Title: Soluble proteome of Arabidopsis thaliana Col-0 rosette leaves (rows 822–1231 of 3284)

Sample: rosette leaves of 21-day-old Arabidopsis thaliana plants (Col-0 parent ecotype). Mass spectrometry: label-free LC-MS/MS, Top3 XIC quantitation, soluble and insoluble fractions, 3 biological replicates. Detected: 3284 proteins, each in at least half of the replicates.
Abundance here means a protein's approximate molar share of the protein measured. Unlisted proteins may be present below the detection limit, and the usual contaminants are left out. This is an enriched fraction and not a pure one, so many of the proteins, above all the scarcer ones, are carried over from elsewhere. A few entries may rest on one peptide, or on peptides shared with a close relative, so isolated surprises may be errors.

Large ribosomal subunit protein bL19cy (At5g47190): 89 ppm; Polyadenylate-binding protein RBP45B (RBP45B): 89 ppm; Chaperonin CPN60-like 1, mitochondrial (At2g33210): 88 ppm; Argininosuccinate synthase, chloroplastic (At4g24830): 88 ppm; Protein PROTON GRADIENT REGULATION 5, chloroplastic (PGR5): 88 ppm; Eukaryotic initiation factor 4A-1 (EIF4A1): 88 ppm; Large ribosomal subunit protein eL36z (RPL36A): 88 ppm; Haloacid dehalogenase-like hydrolase domain-containing protein At4g39970 (At4g39970): 88 ppm; Nodulin-related protein 1 (NRP1): 88 ppm; Adenosine kinase 2 (ADK2): 88 ppm; (+)-neomenthol dehydrogenase (SDR1): 87 ppm; Dihydrolipoyl dehydrogenase 2, chloroplastic (LPD2): 87 ppm; Caffeoyl-CoA O-methyltransferase 1 (CCOAOMT1): 87 ppm.
Methylesterase 2 (MES2): 86 ppm; Cytochrome P450 83A1 (CYP83A1): 86 ppm; Eukaryotic translation initiation factor 3 subunit B (TIF3B1): 86 ppm; Cytochrome c oxidase subunit 6b-1 (COX6B-1): 86 ppm; Galactolipid galactosyltransferase SFR2, chloroplastic (SFR2): 85 ppm; Small ribosomal subunit protein eS1y (RPS3AB): 85 ppm; Large ribosomal subunit protein bL35c (RPL35): 85 ppm; NADP-dependent malic enzyme 2 (NADP-ME2): 85 ppm; Phenylalanine--tRNA ligase alpha subunit, cytoplasmic (At4g39280): 85 ppm; Adenylate kinase 2, chloroplastic (At5g47840): 85 ppm; Acetyl-CoA acetyltransferase 2 (ACCT2): 85 ppm; 26S proteasome non-ATPase regulatory subunit 6 homolog (RPN7): 85 ppm; Prohibitin-6, mitochondrial (PHB6): 84 ppm.
Peptidyl-prolyl cis-trans isomerase CYP37, chloroplastic (CYP37): 84 ppm; 3-isopropylmalate dehydrogenase 3, chloroplastic (IMDH3): 84 ppm; K(+) efflux antiporter 1, chloroplastic (KEA1): 84 ppm; Large ribosomal subunit protein eL13x (RPL13D): 84 ppm; Polyribonucleotide nucleotidyltransferase 1, chloroplastic (PNP1): 84 ppm; Peroxisomal fatty acid beta-oxidation multifunctional protein AIM1 (AIM1): 84 ppm; 6-phosphogluconate dehydrogenase, decarboxylating 1, chloroplastic (PGD1): 84 ppm; Large ribosomal subunit protein uL16x (RPL10C): 83 ppm; Thiosulfate sulfurtransferase 16, chloroplastic (STR16): 83 ppm; Tubulin beta-5 chain (TUBB5): 82 ppm; ATPase 11, plasma membrane-type (AHA11): 82 ppm; Large ribosomal subunit protein eL34y (RPL34B): 82 ppm; 2-C-methyl-D-erythritol 2,4-cyclodiphosphate synthase, chloroplastic (ISPF): 82 ppm.
DEAD-box ATP-dependent RNA helicase 38 (RH38): 82 ppm; Large ribosomal subunit protein uL23cz/uL23cy (rpl23-A): 82 ppm; EP1-like glycoprotein 2 (At1g78830): 82 ppm; ATP synthase subunit gamma, mitochondrial (ATPC): 81 ppm; Thioredoxin-like 2-2, chloroplastic (At4g29670): 81 ppm; Phosphoenolpyruvate carboxylase 1 (PPC1): 81 ppm; Eukaryotic translation initiation factor 2 subunit beta (EIF2B): 81 ppm; 6-phosphofructo-2-kinase/fructose-2,6-bisphosphatase (FKFBP): 81 ppm; 25.3 kDa vesicle transport protein SEC22-1 (SEC221): 81 ppm; Small ribosomal subunit protein eS12y (RPS12C): 80 ppm; Large ribosomal subunit protein uL10y (RPP0B): 80 ppm; Eukaryotic translation initiation factor 3 subunit D (TIF3D1): 80 ppm; Small ribosomal subunit protein eS26x (RPS26C): 80 ppm.
Large ribosomal subunit protein eL33x (RPL35AD): 80 ppm; Vesicle-associated membrane protein 722 (VAMP722): 80 ppm; 26S proteasome non-ATPase regulatory subunit 13 homolog B (RPN9B): 80 ppm; Cold shock protein 2 (CSP2): 79 ppm; Small ribosomal subunit protein uS15y (RPS13B): 79 ppm; Acetate/butyrate--CoA ligase AAE7, peroxisomal (AAE7): 79 ppm; Peptide deformylase 1B, chloroplastic/mitochondrial (PDF1B): 79 ppm; NAD(P)H-quinone oxidoreductase subunit M, chloroplastic (ndhM): 79 ppm; Eukaryotic translation initiation factor 2 subunit alpha homolog (At2g40290): 79 ppm; Glutathione S-transferase U17 (GSTU17): 79 ppm; Acyl carrier protein 4, chloroplastic (ACP4): 79 ppm; UDP-arabinopyranose mutase 2 (RGP2): 78 ppm; Red chlorophyll catabolite reductase, chloroplastic (RCCR): 78 ppm.
Nudix hydrolase 3 (NUDT3): 78 ppm; Nascent polypeptide-associated complex subunit alpha-like protein 2 (At3g49470): 78 ppm; Cytochrome b-c1 complex subunit Rieske-2, mitochondrial (UCR1-2): 78 ppm; Probable methyltransferase PMT2 (At1g26850): 78 ppm; Probable plastid-lipid-associated protein 13, chloroplastic (PAP13): 78 ppm; Carbamoyl phosphate synthase small chain, chloroplastic (CARA): 77 ppm; PGR5-like protein 1A, chloroplastic (PGRL1A): 77 ppm; Uncharacterized protein At4g13200, chloroplastic (At4g13200): 77 ppm; Remorin (DBP): 77 ppm; 4-hydroxy-3-methylbut-2-enyl diphosphate reductase, chloroplastic (ISPH): 77 ppm; Valine--tRNA ligase, mitochondrial 1 (TWN2): 77 ppm; Probable thionin-2.4 (At1g66100): 77 ppm; NADH dehydrogenase [ubiquinone] iron-sulfur protein 2 (NAD7): 77 ppm.
Small ribosomal subunit protein eS28x (RPS28C): 76 ppm; Cyanate hydratase (CYN): 76 ppm; Thylakoid lumenal protein TL20.3, chloroplastic (TL20.3): 76 ppm; Aquaporin PIP2-7 (PIP2-7): 76 ppm; PP2A regulatory subunit TAP46 (TAP46): 76 ppm; Nascent polypeptide-associated complex subunit alpha-like protein 1 (At3g12390): 76 ppm; Sucrose-phosphate synthase 1 (SPS1): 75 ppm; Aldehyde dehydrogenase family 3 member F1 (ALDH3F1): 75 ppm; Phosphoserine aminotransferase 1, chloroplastic (PSAT1): 75 ppm; Patellin-2 (PATL2): 75 ppm; Glutaredoxin-C4 (GRXC4): 75 ppm; ATP-dependent zinc metalloprotease FTSH 11, chloroplastic/mitochondrial (FTSH11): 75 ppm; Protein TIC 214 (TIC214): 74 ppm.
Methylthioribose-1-phosphate isomerase (At2g05830): 74 ppm; Large ribosomal subunit protein eL24y (RPL24B): 74 ppm; Mitochondrial outer membrane protein porin 1 (VDAC1): 74 ppm; Chaperonin 60 subunit beta 2, chloroplastic (CPN60B2): 74 ppm; Phosphoethanolamine N-methyltransferase 2 (NMT2): 74 ppm; 6-phosphogluconolactonase 3, chloroplastic (PGL3): 74 ppm; Tropinone reductase homolog At5g06060 (At5g06060): 74 ppm; Probable receptor-like protein kinase At2g47060 (At2g47060): 74 ppm; Clathrin heavy chain 2 (CHC2): 73 ppm; Reticulon-like protein B1 (RTNLB1): 73 ppm; Photosynthetic NDH subunit of lumenal location 1, chloroplastic (PNSL1): 73 ppm; Large ribosomal subunit protein eL28y (RPL28C): 73 ppm; Clathrin heavy chain 1 (CHC1): 73 ppm.
Large ribosomal subunit protein bL28c (RPL28): 73 ppm; Bifunctional monothiol glutaredoxin-S16, chloroplastic (GRXS16): 73 ppm; UDP-glucose 6-dehydrogenase 2 (UGD2): 72 ppm; Succinate--CoA ligase [ADP-forming] subunit alpha-1, mitochondrial (At5g08300): 72 ppm; Endoglucanase 10 (At1g75680): 72 ppm; Uridine 5'-monophosphate synthase (PYRE-F): 72 ppm; Uncharacterized oxidoreductase At4g09670 (At4g09670): 72 ppm; Glutamate--tRNA ligase, chloroplastic/mitochondrial (OVA3): 71 ppm; Glucose-6-phosphate 1-dehydrogenase 5, cytoplasmic (G6PD5): 71 ppm; Tetratricopeptide repeat domain-containing protein PYG7, chloroplastic (PYG7): 71 ppm; ACT domain-containing protein ACR12 (ACR12): 71 ppm; Isocitrate dehydrogenase [NAD] catalytic subunit 5, mitochondrial (IDH5): 71 ppm; ATP phosphoribosyltransferase 2, chloroplastic (HISN1B): 71 ppm.
Polyadenylate-binding protein RBP45C (RBP45C): 70 ppm; Fasciclin-like arabinogalactan protein 1 (FLA1): 70 ppm; Protease Do-like 8, chloroplastic (DEGP8): 69 ppm; Aquaporin TIP1-1 (TIP1-1): 69 ppm; Small ribosomal subunit protein uS3z (RPS3A): 69 ppm; Phototropin-2 (PHOT2): 69 ppm; Methionine aminotransferase BCAT4 (BCAT4): 69 ppm; Glyceraldehyde-3-phosphate dehydrogenase GAPA2, chloroplastic (GAPA2): 69 ppm; Prohibitin-3, mitochondrial (PHB3): 69 ppm; Small ribosomal subunit protein uS11c (rps11): 68 ppm; Glycine-rich RNA-binding protein 2, mitochondrial (RBG2): 68 ppm; Cytosolic sulfotransferase 16 (SOT16): 68 ppm; sn-2 acyl-lipid omega-3 desaturase (ferredoxin), chloroplastic (FAD7): 68 ppm.
FRIGIDA-like protein 5 (FRL5): 68 ppm; Large ribosomal subunit protein uL18y (RPL5B): 68 ppm; NADH dehydrogenase [ubiquinone] 1 beta subcomplex subunit 9 (CIB22): 68 ppm; Protein TOC75-3, chloroplastic (TOC75-3): 67 ppm; SufE-like protein 1, chloroplastic/mitochondrial (SUFE1): 67 ppm; Clathrin light chain 1 (At2g20760): 67 ppm; Large ribosomal subunit protein P1w (RPP1A): 67 ppm; Light-harvesting complex-like protein 3 isotype 2, chloroplastic (LIL3.2): 67 ppm; Thioredoxin X, chloroplastic (ATHX): 67 ppm; Calcium-dependent protein kinase 3 (CPK3): 67 ppm; Small ribosomal subunit protein eS25y (RPS25B): 67 ppm; Probable pectin methylesterase CGR2 (CGR2): 67 ppm; Aminoaldehyde dehydrogenase ALDH10A8, chloroplastic (ALDH10A8): 66 ppm.
NAD(P)H-quinone oxidoreductase subunit N, chloroplastic (ndhN): 66 ppm; Small ribosomal subunit protein uS17x (RPS11C): 66 ppm; Patellin-4 (PATL4): 66 ppm; Probable protein phosphatase 2C 62 (At4g33500): 66 ppm; Peptidyl-prolyl cis-trans isomerase CYP19-3 (CYP19-3): 66 ppm; Violaxanthin de-epoxidase, chloroplastic (VDE1): 65 ppm; NADH dehydrogenase [ubiquinone] iron-sulfur protein 7, mitochondrial (At5g11770): 65 ppm; Small ribosomal subunit protein uS15z (RPS13A): 65 ppm; Probable fructokinase-6, chloroplastic (At1g66430): 65 ppm; Chloroplastic import inner membrane translocase subunit HP30-1 (HP30-1): 65 ppm; Phototropin-1 (PHOT1): 65 ppm; Methylthioalkylmalate synthase 1, chloroplastic (MAM1): 65 ppm; MLP-like protein 43 (MLP43): 64 ppm.
Flavonol 7-O-rhamnosyltransferase (UGT89C1): 64 ppm; Brefeldin A-inhibited guanine nucleotide-exchange protein 5 (BIG5): 64 ppm; Photosynthetic NDH subunit of lumenal location 3, chloroplastic (PNSL3): 64 ppm; H/ACA ribonucleoprotein complex subunit 4 (CBF5): 64 ppm; Zeta-carotene desaturase, chloroplastic/chromoplastic (ZDS1): 64 ppm; Large ribosomal subunit protein eL43y (RPL37AC): 64 ppm; Subtilisin-like protease SBT1.7 (SBT1.7): 64 ppm; Rhodanese-like domain-containing protein 11, chloroplastic (STR11): 64 ppm; IQ domain-containing protein IQM3 (IQM3): 63 ppm; Ubiquitin carboxyl-terminal hydrolase 6 (UBP6): 63 ppm; Peptide methionine sulfoxide reductase B1, chloroplastic (MSRB1): 63 ppm; Monodehydroascorbate reductase 2 (MDAR2): 63 ppm; Ycf3-interacting protein 1, chloroplastic (Y3IP1): 63 ppm.
3-oxoacyl-[acyl-carrier-protein] reductase, chloroplastic (At1g24360): 62 ppm; Guanosine nucleotide diphosphate dissociation inhibitor 1 (GDI1): 62 ppm; Gamma-glutamyl peptidase 1 (GGP1): 62 ppm; Coatomer subunit delta (At5g05010): 62 ppm; Ubiquitin-conjugating enzyme E2 variant 1D (UEV1D): 62 ppm; Probable plastid-lipid-associated protein 4, chloroplastic (PAP4): 62 ppm; Zeaxanthin epoxidase, chloroplastic (ZEP): 62 ppm; Cysteine synthase, mitochondrial (OASC): 62 ppm; 1-aminocyclopropane-1-carboxylate oxidase 4 (ACO4): 61 ppm; GDP-mannose 4,6 dehydratase 2 (MUR1): 61 ppm; Bifunctional aspartokinase/homoserine dehydrogenase 1, chloroplastic (AKHSDH1): 61 ppm; Thylakoid lumenal 15.0 kDa protein 2, chloroplastic (At5g52970): 61 ppm; Uncharacterized protein At4g28440 (At4g28440): 61 ppm.
Chloroplastic ATP-dependent Clp protease proteolytic subunit 1 (clpP1): 61 ppm; Large ribosomal subunit protein eL32y (RPL32B): 61 ppm; Guanosine nucleotide diphosphate dissociation inhibitor 2 (GDI2): 61 ppm; NADH dehydrogenase [ubiquinone] iron-sulfur protein 3 (NAD9): 61 ppm; NADH--cytochrome b5 reductase 1 (CBR1): 60 ppm; Chloroplastic lipocalin (CHL): 60 ppm; U2 small nuclear ribonucleoprotein A' (U2A'): 60 ppm; Cell division protein FtsZ homolog 1, chloroplastic (FTSZ1): 60 ppm; Dihydrolipoyllysine-residue succinyltransferase component of 2-oxoglutarate dehydrogenase complex 1, mitochondrial (At5g55070): 60 ppm; Proteasome subunit beta type-6 (PBA1): 60 ppm; Probable plastid-lipid-associated protein 1, chloroplastic (PAP1): 60 ppm; Omega-amidase, chloroplastic (NLP3): 60 ppm; Protein ILITYHIA (ILA): 60 ppm.
Chalcone--flavanone isomerase 1 (CHI1): 60 ppm; Ribonuclease J (RNJ): 59 ppm; Spermidine synthase 2 (SPDSYN2): 59 ppm; Pyrophosphate--fructose 6-phosphate 1-phosphotransferase subunit beta 1 (PFP-BETA1): 59 ppm; Glutathione reductase, cytosolic (At3g24170): 59 ppm; Fasciclin-like arabinogalactan protein 2 (FLA2): 59 ppm; Nascent polypeptide-associated complex subunit alpha-like protein 3 (At5g13850): 58 ppm; Small ribosomal subunit protein uS7y (RPS5B): 58 ppm; Large ribosomal subunit protein uL22z (RPL17A): 58 ppm; NAD-dependent malic enzyme 1, mitochondrial (NAD-ME1): 58 ppm; Probable protein phosphatase 2C 20 (PPC3-1.2): 58 ppm; 1-deoxy-D-xylulose-5-phosphate synthase, chloroplastic (DXS): 58 ppm; Heat shock 70 kDa protein 15 (HSP70-15): 58 ppm.
Profilin-1 (PRF1): 58 ppm; Succinate-semialdehyde dehydrogenase, mitochondrial (ALDH5F1): 58 ppm; Pentatricopeptide repeat-containing protein At1g80270, mitochondrial (At1g80270): 58 ppm; 12-oxophytodienoate reductase 1 (OPR1): 58 ppm; Early nodulin-like protein 14 (ENODL14): 57 ppm; Glutathione S-transferase T1 (GSTT1): 57 ppm; Arginine--tRNA ligase, chloroplastic/mitochondrial (EMB1027): 57 ppm; Divinyl chlorophyllide a 8-vinyl-reductase, chloroplastic (DVR): 57 ppm; Fumarate hydratase 1, mitochondrial (FUM1): 57 ppm; Isocitrate dehydrogenase [NAD] regulatory subunit 1, mitochondrial (IDH1): 57 ppm; Pyruvate dehydrogenase E1 component subunit alpha-2, mitochondrial (IAR4): 57 ppm; Hsp70-Hsp90 organizing protein 1 (HOP1): 57 ppm; Phenylalanine ammonia-lyase 3 (PAL3): 57 ppm.
Alpha-soluble NSF attachment protein 2 (ASNAP2): 57 ppm; Argininosuccinate lyase, chloroplastic (At5g10920): 56 ppm; Cytosolic Fe-S cluster assembly factor NBP35 (NBP35): 56 ppm; Protein CHAPERONE-LIKE PROTEIN OF POR1, chloroplastic (CPP1): 56 ppm; Syntaxin-71 (SYP71): 56 ppm; Rhodanese-like domain-containing protein 4A, chloroplastic (STR4A): 56 ppm; Uncharacterized protein At4g15545 (At4g15545): 56 ppm; Cytosolic sulfotransferase 18 (SOT18): 56 ppm; PLASMODESMATA CALLOSE-BINDING PROTEIN 1 (PDCB1): 56 ppm; ABC transporter F family member 1 (ABCF1): 56 ppm; Succinate dehydrogenase subunit 5, mitochondrial (SDH5): 56 ppm; Protein TIC 100 (TIC100): 56 ppm; Isoleucine--tRNA ligase, chloroplastic/mitochondrial (OVA2): 55 ppm.
EP1-like glycoprotein 3 (At1g78850): 55 ppm; NADH dehydrogenase [ubiquinone] 1 alpha subcomplex subunit 6 (At3g12260): 55 ppm; Proteasome subunit alpha type-6-A (PAA1): 55 ppm; Tubulin alpha-6 chain (TUBA6): 55 ppm; Probable 3-hydroxyisobutyrate dehydrogenase-like 1, mitochondrial (At4g29120): 55 ppm; 24-methylenesterol C-methyltransferase 2 (SMT2): 55 ppm; Phosphoglucan phosphatase DSP4, chloroplastic (DSP4): 55 ppm; Thioredoxin F2, chloroplastic (At5g16400): 55 ppm; Ferrochelatase-2, chloroplastic (FC2): 55 ppm; Pectinesterase/pectinesterase inhibitor 18 (PME18): 55 ppm; 5'-adenylylsulfate reductase 2, chloroplastic (APR2): 54 ppm; UPF0496 protein At3g28300 (At3g28300): 54 ppm; Probable methyltransferase PMT14 (At4g18030): 54 ppm.
Anthranilate phosphoribosyltransferase, chloroplastic (PAT1): 54 ppm; Callose synthase 10 (CALS10): 54 ppm; Alpha-xylosidase 1 (XYL1): 54 ppm; Transportin-1 (TRN1): 54 ppm; Probable methyltransferase PMT24 (At1g29470): 54 ppm; Large ribosomal subunit protein eL14z (RPL14A): 54 ppm; Photosynthetic NDH subunit of lumenal location 4, chloroplastic (PNSL4): 54 ppm; Villin-2 (VLN2): 54 ppm; Importin subunit alpha-2 (IMPA2): 54 ppm; Uncharacterized protein At1g32220, chloroplastic (At1g32220): 53 ppm; Eukaryotic translation initiation factor 3 subunit K (TIF3K1): 53 ppm; Protein BOLA4, chloroplastic/mitochondrial (BOLA4): 53 ppm; Pre-mRNA-processing-splicing factor 8A (PRP8A): 53 ppm.
RGG repeats nuclear RNA binding protein A (RGGA): 53 ppm; Plastidal glycolate/glycerate translocator 1, chloroplastic (PLGG1): 53 ppm; Acetyl-CoA carboxylase 1 (ACC1): 53 ppm; Heat shock protein 90-2 (HSP90-2): 53 ppm; ATPase 3, plasma membrane-type (AHA3): 53 ppm; Hsp70-Hsp90 organizing protein 2 (HOP2): 52 ppm; DNA-directed RNA polymerase subunit beta (rpoB): 52 ppm; Nascent polypeptide-associated complex subunit beta (At1g73230): 52 ppm; 26S proteasome non-ATPase regulatory subunit 12 homolog A (RPN5A): 52 ppm; Isoflavone reductase homolog P3 (At1g75280): 52 ppm; Methionine aminopeptidase 1B, chloroplastic (MAP1B): 52 ppm; Binding partner of ACD11 1 (BPA1): 52 ppm; Bifunctional 3-dehydroquinate dehydratase/shikimate dehydrogenase, chloroplastic (EMB3004): 52 ppm.
Actin-interacting protein 1-2 (AIP1-2): 52 ppm; Small ribosomal subunit protein RACK1z (RACK1A): 52 ppm; Large ribosomal subunit protein uL30w (RPL7D): 52 ppm; Tubulin-folding cofactor A (TFCA): 52 ppm; ATP-citrate synthase alpha chain protein 1 (ACLA-1): 52 ppm; Large ribosomal subunit protein bL19cz (At4g17560): 52 ppm; Probable plastid-lipid-associated protein 2, chloroplastic (PAP2): 51 ppm; Granule-bound starch synthase 1, chloroplastic/amyloplastic (GBSS1): 51 ppm; Tubulin alpha-2 chain (TUBA2): 51 ppm; PsbP domain-containing protein 4, chloroplastic (PPD4): 51 ppm; Mitochondrial uncoupling protein 1 (PUMP1): 51 ppm; Protein KINESIN LIGHT CHAIN-RELATED 1 (KLCR1): 51 ppm; Proteasome subunit beta type-5-A (PBE1): 51 ppm.
Monocopper oxidase-like protein SKU5 (SKU5): 51 ppm; UDP-arabinopyranose mutase 1 (RGP1): 51 ppm; Acireductone dioxygenase 3 (ARD3): 50 ppm; Gamma-glutamyl hydrolase 2 (GGH2): 50 ppm; Ribose-phosphate pyrophosphokinase 4 (PRS4): 50 ppm; Acid beta-fructofuranosidase 4, vacuolar (BFRUCT4): 50 ppm; Transmembrane 9 superfamily member 1 (TMN1): 50 ppm; Small ribosomal subunit protein eS7z (RPS7A): 50 ppm; Soluble inorganic pyrophosphatase 2 (PPA2): 50 ppm; Serine carboxypeptidase-like 8 (SCPL8): 50 ppm; ABC transporter F family member 5 (ABCF5): 49 ppm; L-galactono-1,4-lactone dehydrogenase, mitochondrial (GLDH): 49 ppm; 4-hydroxy-tetrahydrodipicolinate reductase 1, chloroplastic (DAPB1): 49 ppm.
Universal stress protein A-like protein (At3g01520): 49 ppm; Large ribosomal subunit protein P1y (RPP1C): 49 ppm; Eukaryotic translation initiation factor 4G (EIF4G): 49 ppm; Ubiquitin receptor RAD23d (RAD23D): 49 ppm; ATP-dependent zinc metalloprotease FTSH 8, chloroplastic (FTSH8): 49 ppm; Villin-3 (VLN3): 49 ppm; Photosynthetic NDH subunit of subcomplex B 2, chloroplastic (PNSB2): 49 ppm; Diaminopimelate decarboxylase 2, chloroplastic (LYSA2): 48 ppm; Acetylglutamate kinase, chloroplastic (NAGK): 48 ppm; Cytochrome c-1 (CYTC-1): 48 ppm; NADH dehydrogenase [ubiquinone] iron-sulfur protein 4, mitochondrial (FRO1): 48 ppm; Omega-6 fatty acid desaturase, chloroplastic (FAD6): 48 ppm; Peroxisomal membrane protein 11D (PEX11D): 48 ppm.
Pentatricopeptide repeat-containing protein At5g46580, chloroplastic (At5g46580): 48 ppm; NADPH:quinone oxidoreductase (NQR): 48 ppm; Phosphoenolpyruvate carboxykinase (ATP) 1 (PCK1): 48 ppm; Protein ABCI7, chloroplastic (ABCI7): 48 ppm; MD-2-related lipid-recognition protein 3 (ML3): 48 ppm; Probable alpha-mannosidase At5g13980 (At5g13980): 48 ppm; V-type proton ATPase subunit F (VHA-F): 48 ppm; Enolase 1, chloroplastic (ENO1): 47 ppm; Pyridoxal kinase (PK): 47 ppm; Probable fructokinase-1 (At2g31390): 47 ppm; Auxin-induced in root cultures protein 12 (AIR12): 47 ppm; Valine--tRNA ligase, chloroplastic/mitochondrial 2 (EMB2247): 47 ppm; Trans-cinnamate 4-monooxygenase (CYP73A5): 47 ppm.
Cytochrome c1 2, heme protein, mitochondrial (CYC1-2): 47 ppm; UDP-glycosyltransferase 74B1 (UGT74B1): 46 ppm; Thioredoxin-like protein HCF164, chloroplastic (HCF164): 46 ppm; Histidinol dehydrogenase, chloroplastic (HISN8): 46 ppm; PRA1 family protein B2 (PRA1B2): 46 ppm; UDP-glycosyltransferase 74C1 (UGT74C1): 46 ppm; BAG family molecular chaperone regulator 7 (BAG7): 46 ppm; 26S proteasome non-ATPase regulatory subunit 1 homolog A (RPN2A): 46 ppm; Carotenoid 9,10(9',10')-cleavage dioxygenase 1 (CCD1): 45 ppm; Prohibitin-2, mitochondrial (PHB2): 45 ppm; Methionine--tRNA ligase, chloroplastic/mitochondrial (OVA1): 45 ppm; V-type proton ATPase subunit B2 (VHA-B2): 45 ppm; Methyl-CpG-binding domain-containing protein 10 (MBD10): 45 ppm.
Haloacid dehalogenase-like hydrolase domain-containing protein At2g33255 (At2g33255): 45 ppm; Ras-related protein RABB1c (RABB1C): 45 ppm; Probable cytosolic oligopeptidase A (CYOP): 45 ppm; Branched-chain-amino-acid aminotransferase 3, chloroplastic (BCAT3): 45 ppm; NADH dehydrogenase [ubiquinone] 1 alpha subcomplex subunit 13-B (At2g33220): 45 ppm; Probable voltage-gated potassium channel subunit beta (KAB1): 45 ppm; Actin-1 (ACT1): 45 ppm; Pectin acetylesterase 7 (PAE7): 44 ppm; Heat shock protein 90-6, mitochondrial (HSP90-6): 44 ppm; Protein NUCLEAR FUSION DEFECTIVE 2 (NFD2): 44 ppm; La protein 1 (LA1): 44 ppm; Sucrose synthase 1 (SUS1): 44 ppm; 14-3-3-like protein GF14 nu (GRF7): 44 ppm.
Translation initiation factor IF3-2, chloroplastic (IF3-2): 44 ppm; Glutamyl-tRNA reductase-binding protein, chloroplastic (GLUTRBP): 44 ppm; Small ribosomal subunit protein eS27w (RPS27D): 44 ppm; CDGSH iron-sulfur domain-containing protein NEET (NEET): 44 ppm; Pentatricopeptide repeat-containing protein At4g16390, chloroplastic (P67): 44 ppm; Phenylalanine--tRNA ligase beta subunit, cytoplasmic (At1g72550): 44 ppm; Pentatricopeptide repeat-containing protein At1g02150 (At1g02150): 44 ppm; Ras-related protein RABD2b (RABD2B): 44 ppm; 3-hydroxyisobutyryl-CoA hydrolase-like protein 3, mitochondrial (At4g13360): 43 ppm; Probable transcriptional regulatory protein At2g25830 (At2g25830): 43 ppm; Translocon-associated protein subunit alpha (At2g21160): 43 ppm; Dynamin-2A (DRP2A): 43 ppm; Large ribosomal subunit protein uL1x (RPL10AC): 43 ppm.
Eukaryotic translation initiation factor 3 subunit H (TIF3H1): 43 ppm; Cystathionine beta-lyase, chloroplastic (At3g57050): 43 ppm; Gibberellin-regulated protein 14 (GASA14): 43 ppm; Cycloartenol synthase (CAS1): 43 ppm; Peptidyl-prolyl cis-trans isomerase FKBP19, chloroplastic (FKBP19): 43 ppm; Protein TIC 22, chloroplastic (TIC22): 43 ppm; Large ribosomal subunit protein uL13w (RPL13AD): 43 ppm; 26S proteasome non-ATPase regulatory subunit 3 homolog A (RPN3A): 43 ppm; Chaperone protein dnaJ A6, chloroplastic (DJA6): 42 ppm; Inositol-phosphate phosphatase (VTC4): 42 ppm; Large ribosomal subunit protein eL34z (RPL34A): 42 ppm; UDP-glucose 6-dehydrogenase 3 (UGD3): 42 ppm; Large ribosomal subunit protein bL33c (rpl33): 42 ppm.
E3 ubiquitin-protein ligase HOS1 (HOS1): 42 ppm; Adenine phosphoribosyltransferase 1, chloroplastic (APT1): 42 ppm; Probable plastid-lipid-associated protein 9, chloroplastic (PAP9): 42 ppm; Small ubiquitin-related modifier 2 (SUMO2): 42 ppm; Alanine--glyoxylate aminotransferase 2 homolog 1, mitochondrial (AGT2): 42 ppm; Long chain acyl-CoA synthetase 9, chloroplastic (LACS9): 42 ppm; ATP-dependent zinc metalloprotease FTSH 1, chloroplastic (FTSH1): 42 ppm; Acetyl-coenzyme A synthetase, chloroplastic/glyoxysomal (ACS): 42 ppm; ATP-dependent Clp protease proteolytic subunit 6, chloroplastic (CLPP6): 42 ppm; Patellin-3 (PATL3): 41 ppm; Ferredoxin C 1, chloroplastic (FDC1): 41 ppm; Peptidyl-prolyl cis-trans isomerase FKBP13, chloroplastic (FKBP13): 41 ppm; Cytochrome P450 97B3, chloroplastic (CYP97B3): 41 ppm.
Membrane steroid-binding protein 2 (MSBP2): 41 ppm; Serine/threonine-protein kinase STN7, chloroplastic (STN7): 41 ppm; ABC transporter B family member 28 (ABCB28): 41 ppm; Trifunctional UDP-glucose 4,6-dehydratase/UDP-4-keto-6-deoxy-D-glucose 3,5-epimerase/UDP-4-keto-L-rhamnose-reductase RHM2 (RHM2): 41 ppm; Protein CLMP1 (CLMP1): 41 ppm; Multiple organellar RNA editing factor 8, chloroplastic/mitochondrial (MORF8): 41 ppm; Eukaryotic initiation factor 4A-2 (TIF4A-2): 41 ppm; Photosystem I assembly protein Ycf4 (ycf4): 41 ppm; Isocitrate dehydrogenase [NADP], chloroplastic/mitochondrial (At5g14590): 41 ppm; 4-alpha-glucanotransferase DPE1, chloroplastic/amyloplastic (DPE1): 41 ppm; Protein SGT1 homolog B (SGT1B): 41 ppm; PLAT domain-containing protein 1 (PLAT1): 41 ppm; ATP synthase subunit delta', mitochondrial (At5g47030): 40 ppm.
Membrane steroid-binding protein 1 (MSBP1): 40 ppm; Eukaryotic translation initiation factor isoform 4G-2 (EIF(ISO)4G2): 40 ppm; Inner membrane protein ALBINO3, chloroplastic (ALB3): 40 ppm; Universal stress protein PHOS32 (PHOS32): 40 ppm; Indole-3-glycerol phosphate synthase, chloroplastic (IGPS): 40 ppm; Inactive GDSL esterase/lipase-like protein 23 (GLL23): 40 ppm; Dihomomethionine N-hydroxylase (CYP79F1): 40 ppm.